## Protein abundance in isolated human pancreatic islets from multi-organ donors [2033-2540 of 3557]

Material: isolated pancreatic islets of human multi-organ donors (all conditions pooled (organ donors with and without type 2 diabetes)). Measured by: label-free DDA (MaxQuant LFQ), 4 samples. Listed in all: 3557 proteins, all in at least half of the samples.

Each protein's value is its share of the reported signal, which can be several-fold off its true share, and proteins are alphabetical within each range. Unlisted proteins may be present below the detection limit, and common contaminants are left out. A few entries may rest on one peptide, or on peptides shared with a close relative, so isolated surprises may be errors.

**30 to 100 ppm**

* ACADSB
* AGO2
* ATP5PB
* ATP6AP2
* ATXN2
* BCKDHA
* BPNT2
* CCDC6
* CD47
* CDKN2AIP
* CUL5
* DDAH2
* DIABLO
* DNAJA2
* EIF2B4
* EIF3K
* FSCN1
* GFM1
* GIT1
* GOPC
* IGHA2
* ILK
* KPNA4
* LARP4B
* LEMD2
* MAGOH/MAGOHB
* MAN1A2
* MRTFB
* MTX2
* MYH1
* NDUFS2
* NEB
* NMT1
* PCM1
* PDXP
* PFDN5
* PPP1R10
* PPP3CA
* PRRC2B
* QSOX2
* RCN3
* RGN
* SLC25A12
* SMARCA2
* SNTB1
* SPINT2
* STOML2
* SUMO1
* SVIL
* SYNRG
* SZRD1
* TXLNA
* TXN2
* UAP1
* UBE2K
* UBE2O
* UQCR10
* USP10
* VPS26A
* XRN2
* YTHDF2
* ZC3H4

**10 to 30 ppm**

* AARSD1
* ACADS
* ACAT2
* ACOT13
* ACY1
* ADRM1
* AFM
* AFTPH
* AGO1
* AIP
* AKR1C3
* ALDH16A1
* ALDOB
* ALDOC
* ALG2
* AMPD1
* AMT
* ANKFY1
* AP2S1
* AP3S1
* ARFGEF3
* ARFIP2
* ARHGAP12
* ARHGAP18
* ARL1
* ARMCX2
* ARMT1
* ARPC5L
* ARPIN
* ARVCF
* ASCC2
* ASMTL
* ASRGL1
* ATF2
* ATP13A1
* ATP2A1
* ATP2B4
* ATP5F1C
* ATP6V1F
* BACC1
* BASP1
* BAX
* BCAT1
* BCCIP
* BET1
* BLOC1S2
* BOD1L1
* BRAF
* BRD4
* BRIX1
* BSN
* BZW2
* C11orf96
* C19orf25
* C8G
* CAB39
* CACYBP
* CAD
* CAMK2B
* CAMSAP3
* CAPG
* CARMIL1
* CASQ1
* CBX3
* CC2D1A
* CCDC22
* CCDC50
* CCDC93
* CD2BP2
* CDC42BPB
* CDC42EP1
* CDH13
* CDH2
* CEP170
* CERT1
* CFDP1
* CGGBP1
* CHAMP1
* CHCHD6
* CHMP5
* CHP1
* CHTOP
* CIAPIN1
* CLASP2
* CLGN
* CLIP2
* CNPY4
* COA6
* COG2
* COG3
* COG4
* COG7
* COPS7A
* COQ8A
* COQ9
* COX6A1
* COX7A2
* CRK
* CRTC1
* CSNK1D
* CSTF2T
* CTSA
* CTSH
* CUL1
* CUL4A
* DBR1
* DCTN6
* DDC
* DDI2
* DDX46
* DEFA3/DEFA1
* DERA
* DHX30
* DHX38
* DIDO1
* DIP2B
* DLGAP4
* DMD
* DMTN
* DNAJA4
* DPM1
* DR1
* DRG1
* DRG2
* DSC2
* DSP
* DTNA
* DUSP3
* E9PAM4 Phosphatidylinositol 4-kinase type 2
* ECHDC1
* ECHDC3
* EDIL3
* EDN3
* EEFSEC
* EIF1AX/EIF1AY
* EIF2AK2
* EIF2B1
* EIF2B5
* EIF4EBP1
* EIF4G3
* EML1
* ENAH
* ENDOD1
* ENPP4
* ENTPD3
* ERMP1
* ERP27
* EXOC2
* EXOC3
* FAM177A1
* FAP
* FARP1
* FBLIM1
* FBP2
* FERMT2
* FKBP7
* FKBP9
* FLOT2
* FN3K
* FNBP1L
* FXN
* FXYD2
* GABPA
* GALK2
* GALM
* GALT
* GAPVD1
* GAR1
* GATAD2B
* GATC
* GATD1
* GBA1
* GCC2
* GGCT
* GGT7
* GLYR1
* GNG2
* GRPEL1
* GTPBP1
* GUK1
* GUSB
* HAAO
* HCLS1
* HDDC2
* HINT3
* HLA-B
* HLA-DRA
* HMGCL
* HMOX2
* HNMT
* HNRNPLL
* HOOK2
* HOPX
* HS1BP3
* HSD17B11
* HSD17B4
* HSD17B8
* HSPB8
* IDE
* IDH3B
* IFITM3/IFITM1/IFITM2
* IGF2
* IGKV2D-29/IGKV2-29
* IGKV3-11/IGKV3D-11
* ILVBL
* IPO9
* IRF2BPL
* ITGA6
* KANK2
* KIAA2013
* KIF5C
* KPNA3
* LAMC2
* LAMTOR3
* LCP1
* LDB3
* LEMD3
* LIMCH1
* LNPK
* LOXL4
* LRRFIP2
* LSM8
* LXN
* LYPLAL1
* LZTFL1
* MAGED2
* MAP6
* MAST4
* MCCC1
* MCEE
* MCRIP1
* MEPCE
* METAP1
* METAP2
* MFAP1
* MINK1
* MOB1A/MOB1B
* MRE11
* MRPL42
* MT1F
* MTCH2
* MTREX
* MYBBP1A
* MYO18A
* MYOF
* NAA10
* NAA15
* NAE1
* NAGA
* NAPG
* NAPRT
* NCBP1
* NCKAP1
* NDUFA10
* NDUFA13
* NDUFA6
* NDUFAF2
* NDUFB9
* NDUFS3
* NID1
* NNMT
* NOP2
* NR3C1
* NRAP
* NRBP1
* NRDC
* NSUN2
* NT5DC1
* NTPCR
* NUMB
* NUP107
* NUP50
* NUP62
* OCIAD2
* ODR4
* OSBPL8
* OSGEP
* PACS1
* PAIP1
* PALM
* PAPOLA
* PBDC1
* PCCA
* PCCB
* PCIF1
* PCLO
* PDCD10
* PDLIM2
* PDLIM4
* PDLIM7
* PDS5A
* PECAM1
* PGP
* PHB2
* PHC3
* PHIP
* PIP4P1
* PLAA
* PLCB4
* PLEKHA7
* PLRG1
* PLXNB2
* PMVK
* PNPT1
* POF1B
* POLDIP3
* POLR2I
* PON1
* PON2
* PPCS
* PPIL1
* PPM1B
* PPM1H
* PPP1R12C
* PPP1R13L
* PPP1R21
* PPP2R5E
* PPP5C
* PPP6C
* PRCC
* PRKAG1
* PRNP
* PRPF3
* PRUNE1
* PSMB8
* PSME3
* PSPH
* PTBP3
* PTPN1
* PTRHD1
* PUM1
* PURB
* PYURF
* QNG1
* QSOX1
* RAB18
* RAB25
* RAB2B
* RAB3GAP1
* RAB5B
* RABEP2
* RABGGTA
* RABGGTB
* RAD21
* RALA
* RANBP6
* RAP1GDS1
* RBFOX2
* RBM15
* RBM25
* RBM27
* RBM42
* RDH11
* RECQL
* RHOG
* RIC8A
* RIDA
* RIPK1
* RNF114
* ROCK2
* RRP12
* RSU1
* S100A16
* SAR1A
* SARS2
* SCAF1
* SCCPDH
* SCRN2
* SDCBP
* SEC11A
* SEC23A
* SELENOF
* SEPTIN3
* SERPINB9
* SF3A2
* SF3B6
* SH3BGRL2
* SH3PXD2B
* SHMT2
* SIAE
* SIPA1L1
* SKIC8
* SLC25A1
* SMAP1
* SMARCA5
* SMC1A
* SMC3
* SMPDL3B
* SNRPB2
* SNRPF
* SNW1
* SNX18
* SNX27
* SPCS1
* SPECC1L
* SPTB
* SRBD1
* SRSF10/SRSF12
* STAT5B/STAT5A
* STMN2
* STUB1
* SUMO2
* SUPT5H
* TATDN1
* TBC1D23
* TC2N
* TIPRL
* TLN2
* TMEM205
* TMEM214
* TMEM43
* TMF1
* TNNC1
* TNNC2
* TOM1L1
* TOP2B
* TP53I3
* TRAFD1
* TRIM2
* TRIR
* TSC22D1
* TSPAN6
* TUBB6
* TUBG1
* UBE2D2/UBE2D3
* UBLCP1
* UBXN6
* UCHL5
* UFSP2
* VAC14
* VASP
* VEZF1
* VIL1
* VPS26B
* VPS35L
* VPS45
* WDR37
* YKT6
* ZC3H11A
* ZC3H14
* ZCCHC8
* ZFR
* ZMPSTE24
* ZNF185
* ZNF512
* ZNRD2